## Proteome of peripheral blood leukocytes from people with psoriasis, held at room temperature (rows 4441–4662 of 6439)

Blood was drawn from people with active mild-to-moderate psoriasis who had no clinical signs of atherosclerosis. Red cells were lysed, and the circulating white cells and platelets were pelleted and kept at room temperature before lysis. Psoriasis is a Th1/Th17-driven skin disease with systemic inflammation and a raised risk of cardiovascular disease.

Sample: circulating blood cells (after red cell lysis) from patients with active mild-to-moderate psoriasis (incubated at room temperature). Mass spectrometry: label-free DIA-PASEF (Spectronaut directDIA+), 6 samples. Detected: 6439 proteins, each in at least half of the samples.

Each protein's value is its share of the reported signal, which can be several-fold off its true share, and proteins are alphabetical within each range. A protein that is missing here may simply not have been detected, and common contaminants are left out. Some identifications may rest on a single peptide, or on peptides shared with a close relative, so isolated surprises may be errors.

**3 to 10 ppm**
ABCA13
ABCA7
ACRBP
ADGB
ADPRH
AFG2B
AIDA
AMBP
ARHGEF11
ARMCX3
B3GNT8
BACH1
BCCIP
BCR
BLOC1S3
BOP1
BSDC1
BTAF1
C19orf25
C6orf47
C9orf72
CCNDBP1
CD4
CEP135
CFI
CLDN3
CLEC16A
CLYBL
CMTM2
CMTM6
COG2
COX17
CRK
CWC22
CYP27A1
DDA1
DHX29
DMAC1
DMAC2
DNAJB12
DNAJC10
DPH3
E2F3
ECM1
EEPD1
ELP5
EMC4
EPB41L2
FADD
FAM120B
FAM32A
FCHO2
FERRY3
FGD6
FGGY
FHIT
FKBPL
FNBP4
FNDC3A
FPR1
FRY
GMEB1
GNPNAT1
GPATCH8
GPHN
GPR107
GRAMD4
GRAP
GSTM4
GTF2H2C
GTF3C2
GUCY1A1
HACD3
HCCS
HEATR3
HIRA
HPS6
HUS1
HYCC1
IDI1
IFIT5
IRAG1
ISG20
ITIH1
ITPKB
JAK2
KAT6A
KEL
KLHL36
LIG4
LY96
MADD
MAEA
MAN1A1
MAN2B2
MAP2K6
MAPK1IP1L
MARS2
MCM3
MEAK7
MED1
MED14
METTL26
MIDEAS
MLLT1
MMAA
MOB3C
MRPL19
MRPL38
MRPL41
MRPL46
MRPS22
MRPS26
MRTFA
MTOR
MYOF
MZT2B/MZT2A
NAA20
NACC1
NDEL1
NDUFAF4
NELFE
NFATC1
NFS1
NME3
NMRAL1
NOCT
NOP10
NUDCD3
NUP43
OXA1L
P2RY8
P3H1
PALM2AKAP2
PARN
PDCL3
PDE4D
PDGFA
PDXDC1
PELI2
PGGHG
PHACTR4
PHRF1
PIK3CB
PIK3R4
PITPNC1
PITPNM2
PLCB3
PLXNB2
PNKD
POLDIP2
POLR1D
PPM1M
PRKAR1B
PRKG1
PTCD3
RAB22A
RDH14
RETREG3
RGCC
RGL2
RHOC
RIOK3
RIOX2
RIPOR1
RNF214
RPL9
RPS24
RSBN1L
RWDD4
SAP18
SARS2
SAT2
SCFD2
SCLY
SDAD1
SEPSECS
SERPIND1
SERPINE2
SF3B4
SHARPIN
SHFL
SLC19A1
SLC40A1
SLC4A2
SMG8
SMIM20
SNX11
SNX4
SPOCK2
ST6GAL1
STAB1
STARD3
SUGP2
SUPV3L1
TADA3
TCP11L1
TERF2
TIMM10
TIMM21
TMA16
TMEM38B
TMEM50A
TMF1
TMX2
TNPO2
TNS1
TOMM22
TSPAN9
TTC4
UBR7
UNC93B1
UQCC2
USP3
VPS53
WAC
WDR20
YEATS4
ZDHHC3
ZFAND1
ZMAT2
ZNF598